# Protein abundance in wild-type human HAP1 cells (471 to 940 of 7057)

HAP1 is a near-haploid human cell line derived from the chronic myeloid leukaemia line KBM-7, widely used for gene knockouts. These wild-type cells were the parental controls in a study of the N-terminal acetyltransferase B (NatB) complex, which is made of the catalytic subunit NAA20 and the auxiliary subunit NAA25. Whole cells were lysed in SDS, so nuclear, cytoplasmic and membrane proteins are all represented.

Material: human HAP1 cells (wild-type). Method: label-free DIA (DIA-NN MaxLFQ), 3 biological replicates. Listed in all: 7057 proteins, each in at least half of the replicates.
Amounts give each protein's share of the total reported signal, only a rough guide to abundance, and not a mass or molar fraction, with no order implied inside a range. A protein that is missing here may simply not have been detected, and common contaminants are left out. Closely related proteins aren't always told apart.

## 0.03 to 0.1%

| gene name | name |
| --- | --- |
| COX5A | Cytochrome c oxidase subunit 5A, mitochondrial |
| PGD | 6-phosphogluconate dehydrogenase, decarboxylating |

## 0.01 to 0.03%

| gene name | description |
| --- | --- |
| AARS1 | Alanine--tRNA ligase, cytoplasmic |
| ABCF2 | ATP-binding cassette sub-family F member 2 |
| ACAA2 | 3-ketoacyl-CoA thiolase, mitochondrial |
| ACLY | ATP-citrate synthase |
| ACOT7 | Cytosolic acyl coenzyme A thioester hydrolase |
| ACP1 | Low molecular weight phosphotyrosine protein phosphatase |
| ACTL6A | Actin-like protein 6A |
| ACTN1 | Alpha-actinin-1 |
| ACTR2 | Actin-related protein 2 |
| ACTR3 | Actin-related protein 3 |
| ADAR | Double-stranded RNA-specific adenosine deaminase |
| AGPS | Alkyldihydroxyacetonephosphate synthase, peroxisomal |
| AIMP1 | Aminoacyl tRNA synthase complex-interacting multifunctional protein 1 |
| AIMP2 | Aminoacyl tRNA synthase complex-interacting multifunctional protein 2 |
| AKAP12 | A-kinase anchor protein 12 |
| ALDH1B1 | Aldehyde dehydrogenase X, mitochondrial |
| ALPL | Alkaline phosphatase, tissue-nonspecific isozyme |
| ANP32B | Acidic leucine-rich nuclear phosphoprotein 32 family member B |
| ANXA5 | Annexin A5 |
| AP2A1 | AP-2 complex subunit alpha-1 |
| AP2S1 | AP-2 complex subunit sigma |
| API5 | Apoptosis inhibitor 5 |
| APOO | MICOS complex subunit MIC26 |
| ARCN1 | Coatomer subunit delta |
| ARHGDIA | Rho GDP-dissociation inhibitor 1 |
| ARL8B | ADP-ribosylation factor-like protein 8B |
| ARPC5L | Actin-related protein 2/3 complex subunit 5-like protein |
| ARX | Homeobox protein ARX |
| ASNS | Asparagine synthetase [glutamine-hydrolyzing] |
| ATAD3A | ATPase family AAA domain-containing protein 3A |
| ATIC | Bifunctional purine biosynthesis protein ATIC |
| ATP1B3 | Sodium/potassium-transporting ATPase subunit beta-3 |
| ATP5F1D | ATP synthase F(1) complex subunit delta, mitochondrial |
| ATP5ME | ATP synthase F(0) complex subunit e, mitochondrial |
| ATP5PB | ATP synthase peripheral stalk subunit b, mitochondrial |
| ATP6V0D1 | V-type proton ATPase subunit d 1 |
| ATP6V1A | V-type proton ATPase catalytic subunit A |
| ATP6V1E1 | V-type proton ATPase subunit E 1 |
| ATRX | Transcriptional regulator ATRX |
| BAG2 | BAG family molecular chaperone regulator 2 |
| BANF1 | Barrier-to-autointegration factor |
| BASP1 | Brain acid soluble protein 1 |
| BAZ1B | Tyrosine-protein kinase BAZ1B |
| BCLAF1 | Bcl-2-associated transcription factor 1 |
| BTF3 | Transcription factor BTF3 |
| BZW1 | eIF5-mimic protein 2 |
| CACYBP | Calcyclin-binding protein |
| CALD1 | Caldesmon |
| CAP1 | Adenylyl cyclase-associated protein 1 |
| CAPZA1 | F-actin-capping protein subunit alpha-1 |
| CBS | Cystathionine beta-synthase |
| CBX3 | Chromobox protein homolog 3 |
| CCAR2 | Cell cycle and apoptosis regulator protein 2 |
| CDC42 | Cell division control protein 42 homolog |
| CDC5L | Cell division cycle 5-like protein |
| CDK1 | Cyclin-dependent kinase 1 |
| CELF1 | CUGBP Elav-like family member 1 |
| CENPV | Centromere protein V |
| CHTOP | Chromatin target of PRMT1 protein |
| CISD2 | CDGSH iron-sulfur domain-containing protein 2 |
| CKAP4 | Cytoskeleton-associated protein 4 |
| CLPTM1 | Putative lipid scramblase CLPTM1 |
| CLPX | ATP-dependent clpX-like chaperone, mitochondrial |
| CLTA | Clathrin light chain A |
| CLTCL1/CLTC | Clathrin heavy chain 2 |
| CNN3 | Calponin-3 |
| CNPY2 | Protein canopy homolog 2 |
| COLGALT1 | Procollagen galactosyltransferase 1 |
| COMT | Catechol O-methyltransferase |
| COPA | Coatomer subunit alpha |
| COPB2 | Coatomer subunit beta' |
| COPZ1 | Coatomer subunit zeta-1 |
| COX5B | Cytochrome c oxidase subunit 5B, mitochondrial |
| COX6B1 | Cytochrome c oxidase subunit 6B1 |
| COX6C | Cytochrome c oxidase subunit 6C |
| COX7A2 | Cytochrome c oxidase subunit 7A2, mitochondrial |
| CPSF3 | Cleavage and polyadenylation specificity factor subunit 3 |
| CPSF6 | Cleavage and polyadenylation specificity factor subunit 6 |
| CPSF7 | Cleavage and polyadenylation specificity factor subunit 7 |
| CPT1A | Carnitine O-palmitoyltransferase 1, liver isoform |
| CRKL | Crk-like protein |
| CSDE1 | Cold shock domain-containing protein E1 |
| CSTF2 | Cleavage stimulation factor subunit 2 |
| CTNNA1 | Catenin alpha-1 |
| CTNNB1 | Catenin beta-1 |
| CTNND1 | Catenin delta-1 |
| CTPS1 | CTP synthase 1 |
| CTSB | Cathepsin B |
| CYC1 | Cytochrome c1, heme protein, mitochondrial |
| DAP3 | Small ribosomal subunit protein mS29 |
| DARS1 | Aspartate--tRNA ligase, cytoplasmic |
| DAZAP1 | DAZ-associated protein 1 |
| DDB1 | DNA damage-binding protein 1 |
| DDX1 | ATP-dependent RNA helicase DDX1 |
| DDX27 | Probable ATP-dependent RNA helicase DDX27 |
| DDX39A | ATP-dependent RNA helicase DDX39A |
| DDX42 | ATP-dependent RNA helicase DDX42 |
| DDX47 | Probable ATP-dependent RNA helicase DDX47 |
| DDX54 | ATP-dependent RNA helicase DDX54 |
| DDX56 | Probable ATP-dependent RNA helicase DDX56 |
| DERL1 | Derlin-1 |
| DHCR24 | Delta(24)-sterol reductase |
| DHCR7 | 7-dehydrocholesterol reductase |
| DHX30 | ATP-dependent RNA helicase DHX30 |
| DHX37 | Probable ATP-dependent RNA helicase DHX37 |
| DIABLO | Diablo IAP-binding mitochondrial protein |
| DKC1 | H/ACA ribonucleoprotein complex subunit DKC1 |
| DLAT | Dihydrolipoyllysine-residue acetyltransferase component of pyruvate dehydrogenase complex, mitochondrial |
| DLST | Dihydrolipoyllysine-residue succinyltransferase component of 2-oxoglutarate dehydrogenase complex, mitochondrial |
| DNAJA1 | DnaJ homolog subfamily A member 1 |
| DNAJA3 | DnaJ homolog subfamily A member 3, mitochondrial |
| DPYSL2 | Dihydropyrimidinase-related protein 2 |
| DRG1 | Developmentally-regulated GTP-binding protein 1 |
| DYNC1H1 | Cytoplasmic dynein 1 heavy chain 1 |
| ECH1 | Delta(3,5)-Delta(2,4)-dienoyl-CoA isomerase, mitochondrial |
| ECI1 | Enoyl-CoA delta isomerase 1, mitochondrial |
| EEA1 | Early endosome antigen 1 |
| EIF2S3 | Eukaryotic translation initiation factor 2 subunit 3 |
| EIF3B | Eukaryotic translation initiation factor 3 subunit B |
| EIF3D | Eukaryotic translation initiation factor 3 subunit D |
| EIF3H | Eukaryotic translation initiation factor 3 subunit H |
| EIF3I | Eukaryotic translation initiation factor 3 subunit I |
| EIF4A3 | Eukaryotic initiation factor 4A-III |
| EIF4B | Eukaryotic translation initiation factor 4B |
| EIF4G2 | Eukaryotic translation initiation factor 4 gamma 2 |
| EIF5 | Eukaryotic translation initiation factor 5 |
| EMC1 | ER membrane protein complex subunit 1 |
| EMC2 | ER membrane protein complex subunit 2 |
| EML5 | Echinoderm microtubule-associated protein-like 5 |
| ENAH | Protein enabled homolog |
| EPHA2 | Ephrin type-A receptor 2 |
| EPRS1 | Bifunctional glutamate/proline--tRNA ligase |
| ERP44 | Endoplasmic reticulum resident protein 44 |
| EXOSC6 | Exosome complex component MTR3 |
| FABP5 | Fatty acid-binding protein 5 |
| FADS2 | Acyl-CoA 6-desaturase |
| FAF2 | FAS-associated factor 2 |
| FARSA | Phenylalanine--tRNA ligase alpha subunit |
| FARSB | Phenylalanine--tRNA ligase beta subunit |
| FDPS | Farnesyl pyrophosphate synthase |
| FEN1 | Flap endonuclease 1 |
| FKBP10 | Peptidyl-prolyl cis-trans isomerase FKBP10 |
| FKBP8 | Peptidyl-prolyl cis-trans isomerase FKBP8 |
| FLOT2 | Flotillin-2 |
| FSCN1 | Fascin |
| FTL | Ferritin light chain |
| G3BP2 | Ras GTPase-activating protein-binding protein 2 |
| GAR1 | H/ACA ribonucleoprotein complex subunit 1 |
| GARS1 | Glycine--tRNA ligase |
| GCN1 | Stalled ribosome sensor GCN1 |
| GET3 | ATPase GET3 |
| GFM1 | Elongation factor G, mitochondrial |
| GLRX5 | Glutaredoxin-related protein 5, mitochondrial |
| GLUD1/GLUD2 | Glutamate dehydrogenase 1, mitochondrial |
| GNA11 | Guanine nucleotide-binding protein subunit alpha-11 |
| GNB2 | Guanine nucleotide-binding protein G(I)/G(S)/G(T) subunit beta-2 |
| GNL3 | Guanine nucleotide-binding protein-like 3 |
| GPC4 | Glypican-4 |
| GRPEL1 | GrpE protein homolog 1, mitochondrial |
| GRSF1 | G-rich sequence factor 1 |
| GSR | Glutathione reductase, mitochondrial |
| GTPBP4 | GTP-binding protein 4 |
| H1-2 | Histone H1.2 |
| HACD3 | Very-long-chain (3R)-3-hydroxyacyl-CoA dehydratase 3 |
| HADHB | Trifunctional enzyme subunit beta, mitochondrial |
| HCFC1 | Host cell factor 1 |
| HDAC2 | Histone deacetylase 2 |
| HDLBP | Vigilin |
| HEATR1 | HEAT repeat-containing protein 1 |
| HK1 | Hexokinase-1 |
| HM13 | Signal peptide peptidase |
| HMGB2 | High mobility group protein B2 |
| HMGCS1 | Hydroxymethylglutaryl-CoA synthase, cytoplasmic |
| HNRNPUL1 | Heterogeneous nuclear ribonucleoprotein U-like protein 1 |
| HP1BP3 | Heterochromatin protein 1-binding protein 3 |
| HSPA1A/HSPA1B | Heat shock 70 kDa protein 1A |
| HSPA4L | Heat shock 70 kDa protein 4L |
| HSPH1 | Heat shock protein 105 kDa |
| IARS1 | Isoleucine--tRNA ligase, cytoplasmic |
| IARS2 | Isoleucine--tRNA ligase, mitochondrial |
| IDH1 | Isocitrate dehydrogenase [NADP] cytoplasmic |
| IGF2BP1 | Insulin-like growth factor 2 mRNA-binding protein 1 |
| IK | Protein Red |
| INCENP | Inner centromere protein |
| IPO7 | Importin-7 |
| ITGB1 | Integrin beta-1 |
| KRT18 | Keratin, type I cytoskeletal 18 |
| KRT8 | Keratin, type II cytoskeletal 8 |
| LAMP1 | Lysosome-associated membrane glycoprotein 1 |
| LARS1 | Leucine--tRNA ligase, cytoplasmic |
| LBR | Delta(14)-sterol reductase LBR |
| LCP1/PLS3 | Plastin-2 |
| LGALS3BP | Galectin-3-binding protein |
| LIN28A | Protein lin-28 homolog A |
| LMAN2 | Vesicular integral-membrane protein VIP36 |
| LONP1 | Lon protease homolog, mitochondrial |
| LSM3 | U6 snRNA-associated Sm-like protein LSm3 |
| LUC7L | Putative RNA-binding protein Luc7-like 1 |
| LUC7L2 | Putative RNA-binding protein Luc7-like 2 |
| LYAR | Cell growth-regulating nucleolar protein |
| MAP4 | Microtubule-associated protein 4 |
| MAPRE1 | Microtubule-associated protein RP/EB family member 1 |
| MARCKS | Myristoylated alanine-rich C-kinase substrate |
| MARCKSL1 | MARCKS-related protein |
| MARS1 | Methionine--tRNA ligase, cytoplasmic |
| MCCC2 | Methylcrotonoyl-CoA carboxylase beta chain, mitochondrial |
| MCM2 | DNA replication licensing factor MCM2 |
| MCM3 | DNA replication licensing factor MCM3 |
| MCM4 | DNA replication licensing factor MCM4 |
| MDH1 | Malate dehydrogenase, cytoplasmic |
| ME2 | NAD-dependent malic enzyme, mitochondrial |
| MGST1 | Microsomal glutathione S-transferase 1 |
| MRPL11 | Large ribosomal subunit protein uL11m |
| MRPL12 | Large ribosomal subunit protein bL12m |
| MRPL17 | Large ribosomal subunit protein bL17m |
| MRPL58 | Large ribosomal subunit protein mL62 |
| MRPS11 | Small ribosomal subunit protein uS11m |
| MRPS2 | Small ribosomal subunit protein uS2m |
| MRPS22 | Small ribosomal subunit protein mS22 |
| MRPS23 | Small ribosomal subunit protein mS23 |
| MRPS9 | Small ribosomal subunit protein uS9m |
| MRTO4 | mRNA turnover protein 4 homolog |
| MSN | Moesin |
| MTA2 | Metastasis-associated protein MTA2 |
| MTCH2 | Mitochondrial carrier homolog 2 |
| MTHFD1 | C-1-tetrahydrofolate synthase, cytoplasmic |
| MTREX | Exosome RNA helicase MTR4 |
| MTX1 | Metaxin-1 |
| MYEF2 | Myelin expression factor 2 |
| MYL6 | Myosin light polypeptide 6 |
| NAA15 | N-alpha-acetyltransferase 15, NatA auxiliary subunit |
| NADK2 | NAD kinase 2, mitochondrial |
| NAPA | Alpha-soluble NSF attachment protein |
| NARS1 | Asparagine--tRNA ligase, cytoplasmic |
| NASP | Nuclear autoantigenic sperm protein |
| NCBP2 | Nuclear cap-binding protein subunit 2 |
| NCLN | BOS complex subunit NCLN |
| NDUFA10 | NADH dehydrogenase [ubiquinone] 1 alpha subcomplex subunit 10, mitochondrial |
| NDUFA13 | NADH dehydrogenase [ubiquinone] 1 alpha subcomplex subunit 13 |
| NDUFA2 | NADH dehydrogenase [ubiquinone] 1 alpha subcomplex subunit 2 |
| NDUFA8 | NADH dehydrogenase [ubiquinone] 1 alpha subcomplex subunit 8 |
| NDUFA9 | NADH dehydrogenase [ubiquinone] 1 alpha subcomplex subunit 9, mitochondrial |
| NDUFB10 | NADH dehydrogenase [ubiquinone] 1 beta subcomplex subunit 10 |
| NDUFB11 | NADH dehydrogenase [ubiquinone] 1 beta subcomplex subunit 11, mitochondrial |
| NDUFS1 | NADH-ubiquinone oxidoreductase 75 kDa subunit, mitochondrial |
| NDUFS7 | NADH dehydrogenase [ubiquinone] iron-sulfur protein 7, mitochondrial |
| NDUFS8 | NADH dehydrogenase [ubiquinone] iron-sulfur protein 8, mitochondrial |
| NFU1 | NFU1 iron-sulfur cluster scaffold homolog, mitochondrial |
| NHP2 | H/ACA ribonucleoprotein complex subunit 2 |
| NIPSNAP1 | Protein NipSnap homolog 1 |
| NNT | NAD(P) transhydrogenase, mitochondrial |
| NOL10 | Nucleolar protein 10 |
| NOL6 | Nucleolar protein 6 |
| NOMO1/NOMO2 | BOS complex subunit NOMO1 |
| NOP16 | Nucleolar protein 16 |
| NOP2 | 28S rRNA (cytosine(4447)-C(5))-methyltransferase |
| NPM3 | Nucleoplasmin-3 |
| NSF | Vesicle-fusing ATPase |
| NUDC | Nuclear migration protein nudC |
| NUDT21 | Cleavage and polyadenylation specificity factor subunit 5 |
| NUP107 | Nuclear pore complex protein Nup107 |
| NUP155 | Nuclear pore complex protein Nup155 |
| NUP188 | Nucleoporin NUP188 |
| NUP37 | Nucleoporin Nup37 |
| NUP93 | Nuclear pore complex protein Nup93 |
| OAT | Ornithine aminotransferase, mitochondrial |
| OLA1 | Obg-like ATPase 1 |
| P4HA1 | Prolyl 4-hydroxylase subunit alpha-1 |
| PAFAH1B2 | Platelet-activating factor acetylhydrolase IB subunit alpha2 |
| PALM3 | Paralemmin-3 |
| PARK7 | Parkinson disease protein 7 |
| PCNA | Proliferating cell nuclear antigen |
| PDAP1 | 28 kDa heat- and acid-stable phosphoprotein |
| PDCD11 | Protein RRP5 homolog |
| PDSS2 | All trans-polyprenyl-diphosphate synthase PDSS2 |
| PEG10 | Retrotransposon-derived protein PEG10 |
| PES1 | Pescadillo homolog |
| PFAS | Phosphoribosylformylglycinamidine synthase |
| PFKP | ATP-dependent 6-phosphofructokinase, platelet type |
| PFN2 | Profilin-2 |
| PGAM5 | Serine/threonine-protein phosphatase PGAM5, mitochondrial |
| PHF5A | PHD finger-like domain-containing protein 5A |
| PLK1 | Serine/threonine-protein kinase PLK1 |
| PLOD3 | Multifunctional procollagen lysine hydroxylase and glycosyltransferase LH3 |
| PLP2 | Proteolipid protein 2 |
| PNN | Pinin |
| PODXL | Podocalyxin |
| POLD1 | DNA polymerase delta catalytic subunit |
| POLDIP2 | Polymerase delta-interacting protein 2 |
| PPA1 | Inorganic pyrophosphatase |
| PPA2 | Inorganic pyrophosphatase 2, mitochondrial |
| PPIL1 | Peptidyl-prolyl cis-trans isomerase-like 1 |
| PPM1G | Protein phosphatase 1G |
| PPP1CC/PPP1CA/PPP1CB | Serine/threonine-protein phosphatase PP1-gamma catalytic subunit |
| PPP2CB/PPP2CA | Serine/threonine-protein phosphatase 2A catalytic subunit beta isoform |
| PPT1 | Palmitoyl-protein thioesterase 1 |
| PRDX5 | Peroxiredoxin-5, mitochondrial |
| PRMT5 | Protein arginine N-methyltransferase 5 |
| PRPF6 | Pre-mRNA-processing factor 6 |
| PSIP1 | PC4 and SFRS1-interacting protein |
| PSMA1 | Proteasome subunit alpha type-1 |
| PSMA2 | Proteasome subunit alpha type-2 |
| PSMA3 | Proteasome subunit alpha type-3 |
| PSMA4 | Proteasome subunit alpha type-4 |
| PSMA5 | Proteasome subunit alpha type-5 |
| PSMA6 | Proteasome subunit alpha type-6 |
| PSMA7 | Proteasome subunit alpha type-7 |
| PSMB1 | Proteasome subunit beta type-1 |
| PSMB2 | Proteasome subunit beta type-2 |
| PSMB4 | Proteasome subunit beta type-4 |
| PSMB6 | Proteasome subunit beta type-6 |
| PSMC1 | 26S proteasome regulatory subunit 4 |
| PSMC2 | 26S proteasome regulatory subunit 7 |
| PSMC4 | 26S proteasome regulatory subunit 6B |
| PSMC5 | 26S proteasome regulatory subunit 8 |
| PSMC6 | 26S proteasome regulatory subunit 10B |
| PSMD1 | 26S proteasome non-ATPase regulatory subunit 1 |
| PSMD11 | 26S proteasome non-ATPase regulatory subunit 11 |
| PSMD12 | 26S proteasome non-ATPase regulatory subunit 12 |
| PSMD14 | 26S proteasome non-ATPase regulatory subunit 14 |
| PSMD2 | 26S proteasome non-ATPase regulatory subunit 2 |
| PSPC1 | Paraspeckle component 1 |
| PTCD3 | Small ribosomal subunit protein mS39 |
| PTRH2 | Peptidyl-tRNA hydrolase 2, mitochondrial |
| PUM3 | Pumilio homolog 3 |
| Q8N1Y9 | Putative uncharacterized protein FLJ37218 |
| RAB2A/RAB2B | Ras-related protein Rab-2A |
| RAB35 | Ras-related protein Rab-35 |
| RAB6A | Ras-related protein Rab-6A |
| RAC1 | Ras-related C3 botulinum toxin substrate 1 |
| RAE1 | mRNA export factor RAE1 |
| RALY | RNA-binding protein Raly |
| RALYL | RNA-binding Raly-like protein |
| RANBP1 | Ran-specific GTPase-activating protein |
| RANGAP1 | Ran GTPase-activating protein 1 |
| RARS1 | Arginine--tRNA ligase, cytoplasmic |
| RBBP7 | Histone-binding protein RBBP7 |
| RBM12 | RNA-binding protein 12 |
| RBM12B | RNA-binding protein 12B |
| RBM25 | RNA-binding protein 25 |
| RBM8A | RNA-binding protein 8A |
| RCC2 | Protein RCC2 |
| RDH11 | Retinol dehydrogenase 11 |
| RFC4 | Replication factor C subunit 4 |
| RFC5 | Replication factor C subunit 5 |
| RNH1 | Ribonuclease inhibitor |
| RPL35 | Large ribosomal subunit protein uL29 |
| RPL35A | Large ribosomal subunit protein eL33 |
| RPL7L1 | Ribosomal protein uL30-like |
| RPS15 | Small ribosomal subunit protein uS19 |
| RPS17 | Small ribosomal subunit protein eS17 |
| RRBP1 | Ribosome-binding protein 1 |
| RRM1 | Ribonucleoside-diphosphate reductase large subunit |
| RRP12 | RRP12-like protein |
| RRP1B | Ribosomal RNA processing protein 1 homolog B |
| RRP9 | U3 small nucleolar RNA-interacting protein 2 |
| RTCB | RNA-splicing ligase RtcB homolog |
| RUVBL1 | RuvB-like 1 |
| RUVBL2 | RuvB-like 2 |
| SAP18 | Histone deacetylase complex subunit SAP18 |
| SCO1 | Protein SCO1 homolog, mitochondrial |
| SCRIB | Protein scribble homolog |
| SDHB | Succinate dehydrogenase [ubiquinone] iron-sulfur subunit, mitochondrial |
| SEC22B | Vesicle-trafficking protein SEC22b |
| SEC61A1 | Protein transport protein Sec61 subunit alpha isoform 1 |
| SEC61B | Protein transport protein Sec61 subunit beta |
| SEC62 | Translocation protein SEC62 |
| SEPTIN2 | Septin-2 |
| SEPTIN9 | Septin-9 |
| SERBP1 | SERPINE1 mRNA-binding protein 1 |
| SERPINB6 | Serpin B6 |
| SF3A1 | Splicing factor 3A subunit 1 |
| SF3A2 | Splicing factor 3A subunit 2 |
| SF3A3 | Splicing factor 3A subunit 3 |
| SF3B6 | Splicing factor 3B subunit 6 |
| SFXN1 | Sideroflexin-1 |
| SLC25A11 | Mitochondrial 2-oxoglutarate/malate carrier protein |
| SLC25A13 | Electrogenic aspartate/glutamate antiporter SLC25A13, mitochondrial |
| SLC38A5 | Sodium-coupled neutral amino acid transporter 5 |
| SLC7A1 | High affinity cationic amino acid transporter 1 |
| SMARCA2/SMARCA4 | SWI/SNF-related matrix-associated actin-dependent regulator of chromatin subfamily A member 2 |
| SMARCA4 | SWI/SNF-related matrix-associated actin-dependent regulator of chromatin subfamily A member 4 |
| SMARCA5 | SWI/SNF-related matrix-associated actin-dependent regulator of chromatin subfamily A member 5 |
| SMARCB1 | SWI/SNF-related matrix-associated actin-dependent regulator of chromatin subfamily B member 1 |
| SMC3 | Structural maintenance of chromosomes protein 3 |
| SMU1 | WD40 repeat-containing protein SMU1 |
| SNRNP40 | U5 small nuclear ribonucleoprotein 40 kDa protein |
| SNRPF | Small nuclear ribonucleoprotein F |
| SNU13 | NHP2-like protein 1 |
| SOD1 | Superoxide dismutase [Cu-Zn] |
| SOD2 | Superoxide dismutase [Mn], mitochondrial |
| SON | Protein SON |
| SPCS2 | Signal peptidase complex subunit 2 |
| SPTBN1 | Spectrin beta chain, non-erythrocytic 1 |
| SRM | Spermidine synthase |
| SRPRA | Signal recognition particle receptor subunit alpha |
| SRPRB | Signal recognition particle receptor subunit beta |
| SRSF11 | Serine/arginine-rich splicing factor 11 |
| SSB | Lupus La protein |
| SSR1 | Translocon-associated protein subunit alpha |
| SSR3 | Translocon-associated protein subunit gamma |
| STOML2 | Stomatin-like protein 2, mitochondrial |
| STT3A | Dolichyl-diphosphooligosaccharide--protein glycosyltransferase subunit STT3A |
| SUB1 | Activated RNA polymerase II transcriptional coactivator p15 |
| SUCLA2 | Succinate--CoA ligase [ADP-forming] subunit beta, mitochondrial |
| SUMO1 | Small ubiquitin-related modifier 1 |
| SUPT16H | FACT complex subunit SPT16 |
| TARS1 | Threonine--tRNA ligase 1, cytoplasmic |
| TBCA | Tubulin-specific chaperone A |
| TBL3 | Transducin beta-like protein 3 |
| TCEA1 | Transcription elongation factor A protein 1 |
| TCERG1 | Transcription elongation regulator 1 |
| TCOF1 | Treacle protein |
| TEDC1 | Tubulin epsilon and delta complex protein 1 |
| THRAP3 | Thyroid hormone receptor-associated protein 3 |
| TIMM44 | Mitochondrial import inner membrane translocase subunit TIM44 |
| TIMM50 | Mitochondrial import inner membrane translocase subunit TIM50 |
| TLN1 | Talin-1 |
| TM9SF3 | Transmembrane 9 superfamily member 3 |
| TMED9 | Transmembrane emp24 domain-containing protein 9 |
| TMEM201 | Transmembrane protein 201 |
| TMEM97 | Sigma intracellular receptor 2 |
| TMX1 | Thioredoxin-related transmembrane protein 1 |
| TMX2 | Thioredoxin-related transmembrane protein 2 |
| TNPO1 | Transportin-1 |
| TOMM70 | Mitochondrial import receptor subunit TOM70 |
| TPD52L2 | Tumor protein D54 |
| TPM1 | Tropomyosin alpha-1 chain |
| TPR | Nucleoprotein TPR |
| TPT1 | Translationally-controlled tumor protein |
| TRA2B | Transformer-2 protein homolog beta |
| TRMT10C | tRNA methyltransferase 10 homolog C |
| TUBB2B | Tubulin beta-2B chain |
| TUBB3 | Tubulin beta-3 chain |
| TUBB6 | Tubulin beta-6 chain |
| TXNDC5 | Thioredoxin domain-containing protein 5 |
| U2AF1 | Splicing factor U2AF 35 kDa subunit |
| U2AF2 | Splicing factor U2AF 65 kDa subunit |
| U2SURP | U2 snRNP-associated SURP motif-containing protein |
| UBE2I | SUMO-conjugating enzyme UBC9 |
| UBE2L3 | Ubiquitin-conjugating enzyme E2 L3 |
| UBE2N | Ubiquitin-conjugating enzyme E2 N |
| UBE2S | Ubiquitin-conjugating enzyme E2 S |
| UBE2V1/UBE2V2 | Ubiquitin-conjugating enzyme E2 variant 1 |
| UBTF | Nucleolar transcription factor 1 |
| UHRF1 | E3 ubiquitin-protein ligase UHRF1 |
| UQCRC2 | Cytochrome b-c1 complex subunit 2, mitochondrial |
| UQCRQ | Cytochrome b-c1 complex subunit 8 |
| USP14 | Ubiquitin carboxyl-terminal hydrolase 14 |
| USP39 | Ubiquitin carboxyl-terminal hydrolase 39 |
| UTP18 | U3 small nucleolar RNA-associated protein 18 homolog |
| VARS1 | Valine--tRNA ligase |
| VAT1 | Synaptic vesicle membrane protein VAT-1 homolog |
| VCL | Vinculin |
| VDAC3 | Non-selective voltage-gated ion channel VDAC3 |
| VMA21 | Vacuolar ATPase assembly integral membrane protein VMA21 |
| WARS1 | Tryptophan--tRNA ligase, cytoplasmic |
| WDR1 | WD repeat-containing protein 1 |
| WDR18 | WD repeat-containing protein 18 |
| WDR3 | WD repeat-containing protein 3 |
| WDR36 | WD repeat-containing protein 36 |
| WDR77 | Methylosome protein WDR77 |
| YARS1 | Tyrosine--tRNA ligase, cytoplasmic |
| YBX1 | Y-box-binding protein 1 |
| YWHAG | 14-3-3 protein gamma |
| ZFR | Zinc finger RNA-binding protein |
| ZNF207 | BUB3-interacting and GLEBS motif-containing protein ZNF207 |
| ZNF326 | DBIRD complex subunit ZNF326 |